**PC 18:2_24:6**

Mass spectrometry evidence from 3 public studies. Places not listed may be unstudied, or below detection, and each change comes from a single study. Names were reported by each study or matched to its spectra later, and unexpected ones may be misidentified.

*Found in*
- blood plasma (Mus musculus): 1 study
- blood plasma (Rattus norvegicus): 1 study

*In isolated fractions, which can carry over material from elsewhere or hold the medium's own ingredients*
- skeletal muscle, mitochondria (Mus musculus): 1 study